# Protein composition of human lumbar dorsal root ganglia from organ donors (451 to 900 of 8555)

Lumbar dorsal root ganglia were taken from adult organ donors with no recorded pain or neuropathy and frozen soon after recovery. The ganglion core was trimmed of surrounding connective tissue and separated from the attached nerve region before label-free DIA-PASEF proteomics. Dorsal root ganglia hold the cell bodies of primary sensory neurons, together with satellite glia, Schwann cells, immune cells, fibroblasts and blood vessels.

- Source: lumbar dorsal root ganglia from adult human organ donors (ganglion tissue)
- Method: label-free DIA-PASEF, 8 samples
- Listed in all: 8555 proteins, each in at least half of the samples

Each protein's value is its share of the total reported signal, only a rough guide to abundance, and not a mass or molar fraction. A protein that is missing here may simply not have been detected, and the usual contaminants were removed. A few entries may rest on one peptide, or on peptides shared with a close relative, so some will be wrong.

MAP1LC3A (Microtubule-associated protein 1 light chain 3 alpha): 410 ppm; USP5 (Ubiquitin carboxyl-terminal hydrolase 5): 410 ppm; PHB2 (Prohibitin-2): 410 ppm; DDT (D-dopachrome decarboxylase): 410 ppm; ADD1 (Alpha-adducin): 410 ppm; EPB41L3 (Band 4.1-like protein 3): 410 ppm; SELENBP1 (Methanethiol oxidase): 400 ppm; PCMT1 (Protein-L-isoaspartate(D-aspartate) O-methyltransferase): 400 ppm; ITGA6 (Integrin alpha-6): 400 ppm; RPL28 (Large ribosomal subunit protein eL28): 400 ppm; RPL14 (Large ribosomal subunit protein eL14): 400 ppm; KIF20B (Kinesin-like protein KIF20B): 400 ppm, detected in 4 of 8; GNAS: 400 ppm; IGHM (Immunoglobulin heavy constant mu): 390 ppm; RAB5B (Ras-related protein Rab-5B): 390 ppm; GATM (Glycine amidinotransferase, mitochondrial): 390 ppm; SAA4 (Serum amyloid A-4 protein): 390 ppm; OLFML3 (Olfactomedin-like protein 3): 390 ppm; CYBRD1 (Plasma membrane ascorbate-dependent reductase CYBRD1): 390 ppm; FSCN1 (Fascin): 390 ppm; FDPS (Farnesyl pyrophosphate synthase): 390 ppm; ENDOD1 (Endonuclease domain-containing 1 protein): 390 ppm; GANAB (Neutral alpha-glucosidase AB): 390 ppm.
PFKL (ATP-dependent 6-phosphofructokinase, liver type): 390 ppm; ADD3 (Gamma-adducin): 390 ppm; ILK (Scaffold protein ILK): 390 ppm; MATN2 (Matrilin-2): 380 ppm; RPL13A (Large ribosomal subunit protein uL13): 380 ppm; VAT1L (Synaptic vesicle membrane protein VAT-1 homolog-like): 380 ppm; RPL4 (Large ribosomal subunit protein uL4): 380 ppm; HNRNPM (Heterogeneous nuclear ribonucleoprotein M): 380 ppm; ADH5 (Alcohol dehydrogenase class-3): 380 ppm; ARF4 (ADP-ribosylation factor 4): 380 ppm; CCT8 (T-complex protein 1 subunit theta): 380 ppm; RPS15A (Small ribosomal subunit protein uS8): 380 ppm; CAMK2A (Calcium/calmodulin-dependent protein kinase type II subunit alpha): 370 ppm; ACAA2 (3-ketoacyl-CoA thiolase, mitochondrial): 370 ppm; SERPINF2 (Alpha-2-antiplasmin): 370 ppm; DDX17 (Probable ATP-dependent RNA helicase DDX17): 370 ppm; RPS26 (Small ribosomal subunit protein eS26): 370 ppm; FABP5 (Fatty acid-binding protein 5): 370 ppm; COX5B (Cytochrome c oxidase subunit 5B, mitochondrial): 370 ppm; RBMX (RNA-binding motif protein, X chromosome): 370 ppm; RAB5C (Ras-related protein Rab-5C): 370 ppm; FBXO2 (F-box only protein 2): 370 ppm; UQCRC1 (Cytochrome b-c1 complex subunit 1, mitochondrial): 370 ppm.
RPLP0 (Large ribosomal subunit protein uL10): 360 ppm; LAMP2 (Lysosome-associated membrane glycoprotein 2): 360 ppm; RAB2A (Ras-related protein Rab-2A): 360 ppm; CCT6A (T-complex protein 1 subunit zeta): 360 ppm; SCARB2 (Lysosome membrane protein 2): 360 ppm; TTR (Transthyretin): 360 ppm; EEF1D (Elongation factor 1-delta): 360 ppm; ABCA8 (ABC-type organic anion transporter ABCA8): 360 ppm; ATP5MC1 (ATP synthase F(0) complex subunit C1, mitochondrial): 360 ppm; RPS13 (Small ribosomal subunit protein uS15): 360 ppm; ST13 (Hsc70-interacting protein): 350 ppm; PDIA6 (Protein disulfide-isomerase A6): 350 ppm; KRAS (GTPase KRas): 350 ppm; FARSB (Phenylalanine--tRNA ligase beta subunit): 350 ppm; SAR1A (Small COPII coat GTPase SAR1A): 350 ppm; SH3BGRL (Adapter SH3BGRL): 350 ppm; ECHS1 (Enoyl-CoA hydratase, mitochondrial): 350 ppm; SEC22B (Vesicle-trafficking protein SEC22b): 350 ppm; ATP5F1D (ATP synthase F(1) complex subunit delta, mitochondrial): 350 ppm; NDRG2 (Protein NDRG2): 350 ppm; SURF4 (Surfeit locus protein 4): 350 ppm; APRT (Adenine phosphoribosyltransferase): 350 ppm; PRKCSH (Glucosidase 2 subunit beta): 350 ppm.
RPS11 (Small ribosomal subunit protein uS17): 350 ppm; ATP5PO (ATP synthase peripheral stalk subunit OSCP, mitochondrial): 350 ppm; RPL27 (Large ribosomal subunit protein eL27): 350 ppm; GSTM1 (Glutathione S-transferase Mu 1): 350 ppm; VAPB (Vesicle-associated membrane protein-associated protein B/C): 340 ppm; IGHV3-7 (Immunoglobulin heavy variable 3-7): 340 ppm; HRG (Histidine-rich glycoprotein): 340 ppm; STIP1 (Stress-induced-phosphoprotein 1): 340 ppm; B2M (Beta-2-microglobulin): 340 ppm; S100A6 (Protein S100-A6): 340 ppm; ETFA (Electron transfer flavoprotein subunit alpha, mitochondrial): 340 ppm; H2AZ1 (Histone H2A.Z): 340 ppm; DLD (Dihydrolipoyl dehydrogenase, mitochondrial): 340 ppm; EPRS1 (Bifunctional glutamate/proline--tRNA ligase): 330 ppm; CYB5R2 (NADH-cytochrome b5 reductase 2): 330 ppm; FTL (Ferritin light chain): 330 ppm; TAX1BP3 (Tax1-binding protein 3): 330 ppm; ALDH2 (Aldehyde dehydrogenase, mitochondrial): 330 ppm; GDI2 (Rab GDP dissociation inhibitor beta): 330 ppm; HMGB2 (High mobility group protein B2): 330 ppm; IGKV3-20 (Immunoglobulin kappa variable 3-20): 330 ppm; MX1 (Interferon-induced GTP-binding protein Mx1): 330 ppm; DARS1 (Aspartate--tRNA ligase, cytoplasmic): 330 ppm.
ENTPD2 (Ectonucleoside triphosphate diphosphohydrolase 2): 330 ppm; DSTN (Destrin): 330 ppm; LAP3 (Cytosol aminopeptidase): 330 ppm; XRCC6 (X-ray repair cross-complementing protein 6): 330 ppm; SCCPDH (Saccharopine dehydrogenase-like oxidoreductase): 330 ppm; PSME3 (Proteasome activator complex subunit 3): 330 ppm; PCBP1 (Poly(rC)-binding protein 1): 330 ppm; QDPR (Dihydropteridine reductase): 330 ppm; ADAM10 (Disintegrin and metalloproteinase domain-containing protein 10): 330 ppm; RPS4X (Small ribosomal subunit protein eS4, X isoform): 330 ppm; RPL5 (Large ribosomal subunit protein uL18): 330 ppm; TBCB (Tubulin-folding cofactor B): 330 ppm; PODN (Podocan): 320 ppm; TNS1 (Tensin-1): 320 ppm; DDOST (Dolichyl-diphosphooligosaccharide--protein glycosyltransferase 48 kDa subunit): 320 ppm; APOB (Apolipoprotein B-100): 320 ppm; PRKCA (Protein kinase C alpha type): 320 ppm; RMDN3 (Regulator of microtubule dynamics protein 3): 320 ppm; FAM186B (Protein FAM186B): 320 ppm, detected in 6 of 8; ATP1A3 (Sodium/potassium-transporting ATPase subunit alpha-3): 320 ppm; ATP6V1A (V-type proton ATPase catalytic subunit A): 320 ppm; PSMA1 (Proteasome subunit alpha type-1): 320 ppm; IGHV3-13 (Immunoglobulin heavy variable 3-13): 320 ppm.
DPYSL5 (Dihydropyrimidinase-related protein 5): 320 ppm; PRXL2A (Peroxiredoxin-like 2A): 320 ppm; TPT1 (Translationally-controlled tumor protein): 320 ppm; UBE2N (Ubiquitin-conjugating enzyme E2 N): 320 ppm; THBS1 (Thrombospondin-1): 320 ppm; RPS20 (Small ribosomal subunit protein uS10): 320 ppm; SRSF4 (Serine/arginine-rich splicing factor 4): 320 ppm; PFKP (ATP-dependent 6-phosphofructokinase, platelet type): 320 ppm; CAST (Calpastatin): 320 ppm; PHB: 310 ppm; CCT2 (T-complex protein 1 subunit beta): 310 ppm; C1QC (Complement C1q subcomponent subunit C): 310 ppm; VSNL1 (Visinin-like protein 1): 310 ppm; RPS28 (Small ribosomal subunit protein eS28): 310 ppm; EHD4 (EH domain-containing protein 4): 310 ppm; OGDH (2-oxoglutarate dehydrogenase complex component E1): 310 ppm; PARP1 (Poly [ADP-ribose] polymerase 1): 310 ppm; TRIM28 (Transcription intermediary factor 1-beta): 310 ppm; AK3 (GTP:AMP phosphotransferase AK3, mitochondrial): 310 ppm; RRAS (Ras-related protein R-Ras): 310 ppm; MTDH (Protein LYRIC): 310 ppm; SLC44A2 (Choline transporter-like protein 2): 310 ppm; FASN (Fatty acid synthase): 310 ppm.
TUBB6 (Tubulin beta-6 chain): 310 ppm; NAPA (Alpha-soluble NSF attachment protein): 310 ppm; ACTA1 (Actin, alpha skeletal muscle): 310 ppm; CPNE3 (Copine-3): 310 ppm; NONO (Non-POU domain-containing octamer-binding protein): 310 ppm; AHCY (Adenosylhomocysteinase): 310 ppm; SEPTIN9 (Septin-9): 310 ppm; HYOU1 (Hypoxia up-regulated protein 1): 310 ppm; TMED10 (Transmembrane emp24 domain-containing protein 10): 310 ppm; SEPTIN11 (Septin-11): 310 ppm; LAMP1 (Lysosome-associated membrane glycoprotein 1): 310 ppm; ATIC (Bifunctional purine biosynthesis protein ATIC): 300 ppm; TXNDC5 (Thioredoxin domain-containing protein 5): 300 ppm; RPL37A (Large ribosomal subunit protein eL43): 300 ppm; AHSG (Alpha-2-HS-glycoprotein): 300 ppm; CAPN1 (Calpain-1 catalytic subunit): 300 ppm; FKBP3 (Peptidyl-prolyl cis-trans isomerase FKBP3): 300 ppm; CRKL (Crk-like protein): 300 ppm; GSTM3 (Glutathione S-transferase Mu 3): 300 ppm; ME1 (NADP-dependent malic enzyme): 300 ppm; PRKAR1A (cAMP-dependent protein kinase type I-alpha regulatory subunit): 300 ppm; USP14 (Ubiquitin carboxyl-terminal hydrolase 14): 300 ppm; CD9 (CD9 antigen): 300 ppm.
VPS26A (Vacuolar protein sorting-associated protein 26A): 300 ppm; FABP3 (Fatty acid-binding protein, heart): 300 ppm; CD44 (CD44 antigen): 300 ppm; PCBP2 (Poly(rC)-binding protein 2): 300 ppm; CD63 (CD63 antigen): 300 ppm; GLOD4 (Glyoxalase domain-containing protein 4): 300 ppm; ETFB (Electron transfer flavoprotein subunit beta): 300 ppm; CD14 (Monocyte differentiation antigen CD14): 300 ppm; AVIL (Advillin): 290 ppm; RPL18 (Large ribosomal subunit protein eL18): 290 ppm; SUMO2 (Small ubiquitin-related modifier 2): 290 ppm; RPLP1 (Large ribosomal subunit protein P1): 290 ppm; C8G (Complement component C8 gamma chain): 290 ppm; ATP6V1F (V-type proton ATPase subunit F): 290 ppm; GNAI3 (Guanine nucleotide-binding protein G(i) subunit alpha-3): 290 ppm; RPS7 (Small ribosomal subunit protein eS7): 290 ppm; ESYT1 (Extended synaptotagmin-1): 290 ppm; BSG (Basigin): 290 ppm; IQGAP1 (Ras GTPase-activating-like protein IQGAP1): 290 ppm; MYL12A (Myosin regulatory light chain 12A): 290 ppm; FAU (Ubiquitin-like FUBI-ribosomal protein eS30 fusion protein): 290 ppm; EIF4A2 (Eukaryotic initiation factor 4A-II): 290 ppm; SFPQ (Splicing factor, proline- and glutamine-rich): 290 ppm.
SERPINF1 (Pigment epithelium-derived factor): 290 ppm; CAVIN2 (Caveolae-associated protein 2): 290 ppm; SUCLA2 (Succinate--CoA ligase [ADP-forming] subunit beta, mitochondrial): 290 ppm; PLD3 (5'-3' exonuclease PLD3): 290 ppm; PSMA4 (Proteasome subunit alpha type-4): 290 ppm; GSTK1 (Glutathione S-transferase kappa 1): 290 ppm; MARS1 (Methionine--tRNA ligase, cytoplasmic): 290 ppm; SND1 (Staphylococcal nuclease domain-containing protein 1): 290 ppm; BCAS1 (Breast carcinoma-amplified sequence 1): 290 ppm; RPL34 (Large ribosomal subunit protein eL34): 290 ppm; RAB14 (Ras-related protein Rab-14): 290 ppm; ACAT2 (Acetyl-CoA acetyltransferase, cytosolic): 280 ppm; CNN2 (Calponin-2): 280 ppm; SLC22A3 (Solute carrier family 22 member 3): 280 ppm; CYB5R1 (NADH-cytochrome b5 reductase 1): 280 ppm; HLA-DRA (HLA class II histocompatibility antigen, DR alpha chain): 280 ppm; ARPC5 (Actin-related protein 2/3 complex subunit 5): 280 ppm; RPS19 (Small ribosomal subunit protein eS19): 280 ppm; CAPNS1 (Calpain small subunit 1): 280 ppm; PDIA4 (Protein disulfide-isomerase A4): 280 ppm; PARVA (Alpha-parvin): 280 ppm; ARPC2 (Actin-related protein 2/3 complex subunit 2): 280 ppm; F2 (Prothrombin): 280 ppm.
RPS10 (Small ribosomal subunit protein eS10): 280 ppm; ANXA3 (Annexin A3): 280 ppm; PGRMC1 (Membrane-associated progesterone receptor component 1): 280 ppm; TNC (Tenascin): 280 ppm; PPP2CA (Serine/threonine-protein phosphatase 2A catalytic subunit alpha isoform): 280 ppm; FHL1 (Four and a half LIM domains protein 1): 280 ppm; ATP2A1 (Sarcoplasmic/endoplasmic reticulum calcium ATPase 1): 280 ppm; LYZ (Lysozyme C): 280 ppm; CAPN2 (Calpain-2 catalytic subunit): 270 ppm; ISYNA1 (Inositol-3-phosphate synthase 1): 270 ppm; APEX1 (DNA repair nuclease/redox regulator APEX1): 270 ppm; SRM (Spermidine synthase): 270 ppm; TPPP3 (Tubulin polymerization-promoting protein family member 3): 270 ppm; MGST2 (Microsomal glutathione S-transferase 2): 270 ppm; RUFY1 (RUN and FYVE domain-containing protein 1): 270 ppm; PSMA7 (Proteasome subunit alpha type-7): 270 ppm; SIPA1 (Signal-induced proliferation-associated protein 1): 270 ppm; CAT (Catalase): 270 ppm; ITGB6 (Integrin beta-6): 270 ppm, detected in 5 of 8; AP2M1 (AP-2 complex subunit mu): 270 ppm; ERP44 (Endoplasmic reticulum resident protein 44): 270 ppm; RPL12 (Large ribosomal subunit protein uL11): 270 ppm; RTN3 (Reticulon-3): 270 ppm.
HADH (Hydroxyacyl-coenzyme A dehydrogenase, mitochondrial): 270 ppm; COL15A1 (Collagen alpha-1(XV) chain): 270 ppm; EWSR1 (RNA-binding protein EWS): 270 ppm; ABHD14B (Putative protein-lysine deacylase ABHD14B): 270 ppm; RPS12 (Small ribosomal subunit protein eS12): 270 ppm; ERLIN1 (Erlin-1): 270 ppm; CALU (Calumenin): 270 ppm; AFM (Afamin): 270 ppm; SKP1 (S-phase kinase-associated protein 1): 270 ppm; RPS23 (Small ribosomal subunit protein uS12): 270 ppm; ATP5PD (ATP synthase peripheral stalk subunit d, mitochondrial): 260 ppm; PSMA5 (Proteasome subunit alpha type-5): 260 ppm; SCRN1 (Secernin-1): 260 ppm; PA2G4 (Proliferation-associated protein 2G4): 260 ppm; GYG1 (Glycogenin-1): 260 ppm; RPL19 (Large ribosomal subunit protein eL19): 260 ppm; ME2 (NAD-dependent malic enzyme, mitochondrial): 260 ppm; UBE2V1 (Ubiquitin-conjugating enzyme E2 variant 1): 260 ppm; BST2 (Bone marrow stromal antigen 2): 260 ppm; ACLY (ATP-citrate synthase): 260 ppm; NAGK (N-acetyl-D-glucosamine kinase): 260 ppm; GPM6B (Neuronal membrane glycoprotein M6-b): 260 ppm; ACAT1 (Acetyl-CoA acetyltransferase, mitochondrial): 260 ppm.
CAPZA2 (F-actin-capping protein subunit alpha-2): 260 ppm; EIF4H (Eukaryotic translation initiation factor 4H): 260 ppm; ACADM (Medium-chain specific acyl-CoA dehydrogenase, mitochondrial): 260 ppm; CDC37 (Hsp90 co-chaperone Cdc37): 260 ppm; SDHA (Succinate dehydrogenase [ubiquinone] flavoprotein subunit, mitochondrial): 260 ppm; HSD17B10 (3-hydroxyacyl-CoA dehydrogenase type-2): 260 ppm; AKR1A1 (Aldo-keto reductase family 1 member A1): 260 ppm; NANS (N-acetylneuraminate-9-phosphate synthase): 260 ppm; RAB6A (Ras-related protein Rab-6A): 250 ppm; SRSF7 (Serine/arginine-rich splicing factor 7): 250 ppm; CTNNA1 (Catenin alpha-1): 250 ppm; RAB18 (Ras-related protein Rab-18): 250 ppm; PCYOX1 (Prenylcysteine oxidase 1): 250 ppm; SLC25A1 (Tricarboxylate transport protein, mitochondrial): 250 ppm; AHNAK2 (Protein AHNAK2): 250 ppm; WARS1 (Tryptophan--tRNA ligase, cytoplasmic): 250 ppm; CRYZ (Quinone oxidoreductase): 250 ppm; GNAO1 (Guanine nucleotide-binding protein G(o) subunit alpha): 250 ppm; VPS35 (Vacuolar protein sorting-associated protein 35): 250 ppm; UQCRFS1 (Cytochrome b-c1 complex subunit Rieske, mitochondrial): 250 ppm; AK1 (Adenylate kinase isoenzyme 1): 250 ppm; DAG1 (Dystroglycan 1): 250 ppm; ALDH7A1 (Alpha-aminoadipic semialdehyde dehydrogenase): 250 ppm.
ACTR3 (Actin-related protein 3): 250 ppm; LAMA5 (Laminin subunit alpha-5): 250 ppm; RAP1GDS1 (Rap1 GTPase-GDP dissociation stimulator 1): 250 ppm; AKR1D1 (Aldo-keto reductase family 1 member D1): 250 ppm; TFG (Protein TFG): 250 ppm; KPNB1 (Importin subunit beta-1): 250 ppm; DDX6 (Probable ATP-dependent RNA helicase DDX6): 250 ppm; GSTT2 (Glutathione S-transferase theta-2): 250 ppm; HNRNPR (Heterogeneous nuclear ribonucleoprotein R): 250 ppm; DHX9 (ATP-dependent RNA helicase A): 240 ppm; PAFAH1B1 (Platelet-activating factor acetylhydrolase IB subunit beta): 240 ppm; FBL (rRNA 2'-O-methyltransferase fibrillarin): 240 ppm; RPL35A (Large ribosomal subunit protein eL33): 240 ppm; DHRS7 (Dehydrogenase/reductase SDR family member 7): 240 ppm; RPL9 (Large ribosomal subunit protein uL6): 240 ppm; MVP (Major vault protein): 240 ppm; APMAP (Adipocyte plasma membrane-associated protein): 240 ppm; S100A4 (Protein S100-A4): 240 ppm; FERMT2 (Fermitin family homolog 2): 240 ppm; H3-3A (Histone H3.3): 240 ppm; STOM (Stomatin): 240 ppm; TMEM43 (Transmembrane protein 43): 240 ppm; SUB1 (Activated RNA polymerase II transcriptional coactivator p15): 240 ppm.
NAP1L1 (Nucleosome assembly protein 1-like 1): 240 ppm; NDUFV2 (NADH dehydrogenase [ubiquinone] flavoprotein 2, mitochondrial): 240 ppm; TMEM109 (Voltage-gated monoatomic cation channel TMEM109): 240 ppm; PFKM (ATP-dependent 6-phosphofructokinase, muscle type): 240 ppm; LANCL1 (Glutathione S-transferase LANCL1): 240 ppm; RALA (Ras-related protein Ral-A): 240 ppm; DDX39A (ATP-dependent RNA helicase DDX39A): 240 ppm; DNM1 (Dynamin-1): 240 ppm; FH (Fumarate hydratase, mitochondrial): 240 ppm; RUFY3 (Protein RUFY3): 240 ppm; MAPK3 (Mitogen-activated protein kinase 3): 240 ppm; PABPC1 (Polyadenylate-binding protein 1): 230 ppm; KLC1 (Kinesin light chain 1): 230 ppm; HDGF (Hepatoma-derived growth factor): 230 ppm; RARS1 (Arginine--tRNA ligase, cytoplasmic): 230 ppm; RPN2 (Dolichyl-diphosphooligosaccharide--protein glycosyltransferase subunit 2): 230 ppm; PSMC1 (26S proteasome regulatory subunit 4): 230 ppm; CKMT1A (Creatine kinase U-type, mitochondrial): 230 ppm; GATD3A: 230 ppm; TMPO: 230 ppm; SERPINB1 (Leukocyte elastase inhibitor): 230 ppm; DCTN2 (Dynactin subunit 2): 230 ppm; HRAS (GTPase HRas): 230 ppm.
SSBP1 (Single-stranded DNA-binding protein, mitochondrial): 230 ppm; ANP32A (Acidic leucine-rich nuclear phosphoprotein 32 family member A): 230 ppm; IGKV1-5 (Immunoglobulin kappa variable 1-5): 230 ppm; DYNC1LI2 (Cytoplasmic dynein 1 light intermediate chain 2): 230 ppm; SRI (Sorcin): 230 ppm; PDLIM1 (PDZ and LIM domain protein 1): 230 ppm; AP1B1 (AP-1 complex subunit beta-1): 230 ppm; AP2B1 (AP-2 complex subunit beta): 230 ppm; CADM3 (Cell adhesion molecule 3): 230 ppm; NPEPPS (Puromycin-sensitive aminopeptidase): 230 ppm; PSMA6 (Proteasome subunit alpha type-6): 230 ppm; C1S (Complement C1s subcomponent): 230 ppm; HNRNPAB (Heterogeneous nuclear ribonucleoprotein A/B): 230 ppm; ALCAM (CD166 antigen): 230 ppm; HNRNPDL (Heterogeneous nuclear ribonucleoprotein D-like): 230 ppm; HNRNPL (Heterogeneous nuclear ribonucleoprotein L): 220 ppm; TXNL1 (Thioredoxin-like protein 1): 220 ppm; CORO1B (Coronin-1B): 220 ppm; KHDRBS1 (KH domain-containing, RNA-binding, signal transduction-associated protein 1): 220 ppm; SYNCRIP (Heterogeneous nuclear ribonucleoprotein Q): 220 ppm; UBE2D2 (Ubiquitin-conjugating enzyme E2 D2): 220 ppm; CA1 (Carbonic anhydrase 1): 220 ppm; HLA-B (HLA class I histocompatibility antigen, B alpha chain): 220 ppm.
OLA1 (Obg-like ATPase 1): 220 ppm; SQOR (Sulfide:quinone oxidoreductase, mitochondrial): 220 ppm; FGF1 (Fibroblast growth factor 1): 220 ppm; DCTN1 (Dynactin subunit 1): 220 ppm; CORO1A (Coronin-1A): 220 ppm; CCT5 (T-complex protein 1 subunit epsilon): 220 ppm; RPS5 (Small ribosomal subunit protein uS7): 220 ppm; PTBP1 (Polypyrimidine tract-binding protein 1): 220 ppm; PAFAH1B2 (Platelet-activating factor acetylhydrolase IB subunit alpha2): 220 ppm; PLG (Plasminogen): 220 ppm; AHSA1 (Activator of 90 kDa heat shock protein ATPase homolog 1): 220 ppm; C5 (Complement C5): 220 ppm; CCT7 (T-complex protein 1 subunit eta): 220 ppm; MARCKS (Myristoylated alanine-rich C-kinase substrate): 220 ppm; SARS1 (Serine--tRNA ligase, cytoplasmic): 220 ppm; IGLV2-11 (Immunoglobulin lambda variable 2-11): 220 ppm; HMGN2 (Non-histone chromosomal protein HMG-17): 220 ppm; ECH1 (Delta(3,5)-Delta(2,4)-dienoyl-CoA isomerase, mitochondrial): 220 ppm; EMILIN1 (EMILIN-1): 220 ppm; CAND1 (Cullin-associated NEDD8-dissociated protein 1): 220 ppm; ANXA7 (Annexin A7): 220 ppm; ARF5 (ADP-ribosylation factor 5): 220 ppm; CAV2 (Caveolin-2): 220 ppm.
SNRNP70 (U1 small nuclear ribonucleoprotein 70 kDa): 220 ppm; GLUL (Glutamine synthetase): 220 ppm; SAMM50 (Sorting and assembly machinery component 50 homolog): 220 ppm; GAA (Lysosomal alpha-glucosidase): 220 ppm; SERPINA6 (Corticosteroid-binding globulin): 210 ppm; RPL3 (Large ribosomal subunit protein uL3): 210 ppm; RNPEP (Aminopeptidase B): 210 ppm; HNRNPH3 (Heterogeneous nuclear ribonucleoprotein H3): 210 ppm; CNN3 (Calponin-3): 210 ppm; UGP2 (UTP--glucose-1-phosphate uridylyltransferase): 210 ppm; HLA-DPB1 (HLA class II histocompatibility antigen, DP beta 1 chain): 210 ppm; CCT6B (T-complex protein 1 subunit zeta-2): 210 ppm; PSMB4 (Proteasome subunit beta type-4): 210 ppm; NDUFS2 (NADH dehydrogenase [ubiquinone] iron-sulfur protein 2, mitochondrial): 210 ppm; CRIP1 (Cysteine-rich protein 1): 210 ppm; RPL36AL (Ribosomal protein eL42-like): 210 ppm; AKR7A2 (Aflatoxin B1 aldehyde reductase member 2): 210 ppm; PDCD6IP (Programmed cell death 6-interacting protein): 210 ppm; UFD1 (Ubiquitin recognition factor in ER-associated degradation protein 1): 210 ppm; PPP1CB (Serine/threonine-protein phosphatase PP1-beta catalytic subunit): 210 ppm; ENOPH1 (Enolase-phosphatase E1): 210 ppm; ASPN (Asporin): 210 ppm; RNH1 (Ribonuclease inhibitor): 210 ppm.
HNRNPH1 (Heterogeneous nuclear ribonucleoprotein H): 210 ppm; DDX55 (ATP-dependent RNA helicase DDX55): 210 ppm; ATP2B4 (Plasma membrane calcium-transporting ATPase 4): 210 ppm; CPA3 (Mast cell carboxypeptidase A): 210 ppm; C11orf54 (Ester hydrolase C11orf54): 210 ppm; VARS1 (Valine--tRNA ligase): 210 ppm; RAB35 (Ras-related protein Rab-35): 210 ppm; GPD2 (Glycerol-3-phosphate dehydrogenase, mitochondrial): 210 ppm; ERLIN2 (Erlin-2): 210 ppm; TINAGL1 (Tubulointerstitial nephritis antigen-like): 210 ppm; PON2 (Serum paraoxonase/arylesterase 2): 210 ppm; SUCLG1 (Succinate--CoA ligase [ADP/GDP-forming] subunit alpha, mitochondrial): 210 ppm; IARS1 (Isoleucine--tRNA ligase, cytoplasmic): 210 ppm; DDX39B (Spliceosome RNA helicase DDX39B): 210 ppm; PRDX4 (Peroxiredoxin-4): 210 ppm; ENPP6 (Glycerophosphocholine cholinephosphodiesterase ENPP6): 200 ppm; LPP (Lipoma-preferred partner): 200 ppm; DBN1 (Drebrin): 200 ppm; SNRPD2 (Small nuclear ribonucleoprotein Sm D2): 200 ppm; CKAP4 (Cytoskeleton-associated protein 4): 200 ppm; ARL8B (ADP-ribosylation factor-like protein 8B): 200 ppm; RPS27 (Small ribosomal subunit protein eS27): 200 ppm; GRHPR (Glyoxylate reductase/hydroxypyruvate reductase): 200 ppm.
AP2A1 (AP-2 complex subunit alpha-1): 200 ppm; RPS21 (Small ribosomal subunit protein eS21): 200 ppm; GABARAPL2 (Gamma-aminobutyric acid receptor-associated protein-like 2): 200 ppm; SRSF2 (Serine/arginine-rich splicing factor 2): 200 ppm; STXBP1 (Syntaxin-binding protein 1): 200 ppm; MCTS1 (Malignant T-cell-amplified sequence 1): 200 ppm; NT5E (5'-nucleotidase): 200 ppm; TSN (Translin): 200 ppm; CYRIB (CYFIP-related Rac1 interactor B): 200 ppm; PSME1 (Proteasome activator complex subunit 1): 200 ppm; SRSF3 (Serine/arginine-rich splicing factor 3): 200 ppm; SSR4 (Translocon-associated protein subunit delta): 200 ppm; SAA1 (Serum amyloid A-1 protein): 200 ppm; DNM1L (Dynamin-1-like protein): 200 ppm; COPA (Coatomer subunit alpha): 200 ppm; REEP5 (Receptor expression-enhancing protein 5): 200 ppm; G6PD (Glucose-6-phosphate 1-dehydrogenase): 200 ppm; CYRIA (CYFIP-related Rac1 interactor A): 200 ppm; SET (Protein SET): 200 ppm; SLC1A4 (Neutral amino acid transporter A): 200 ppm; CTSZ (Cathepsin Z): 200 ppm; DDX3X (ATP-dependent RNA helicase DDX3X): 200 ppm; EML6 (Echinoderm microtubule-associated protein-like 6): 200 ppm, detected in 7 of 8.
NDUFS7 (NADH dehydrogenase [ubiquinone] iron-sulfur protein 7, mitochondrial): 190 ppm; PDXK (Pyridoxal kinase): 190 ppm; VDAC3 (Non-selective voltage-gated ion channel VDAC3): 190 ppm; GRB2 (Growth factor receptor-bound protein 2): 190 ppm; SYNM (Synemin): 190 ppm; NDUFS3 (NADH dehydrogenase [ubiquinone] iron-sulfur protein 3, mitochondrial): 190 ppm; TEKT3 (Tektin-3): 190 ppm, detected in 6 of 8; S100A11 (Protein S100-A11): 190 ppm; SERPIND1 (Heparin cofactor 2): 190 ppm; RTN1 (Reticulon-1): 190 ppm; ZC3H6 (Zinc finger CCCH domain-containing protein 6): 190 ppm, detected in 7 of 8; CYCS (Cytochrome c): 190 ppm; RAD23A (UV excision repair protein RAD23 homolog A): 190 ppm.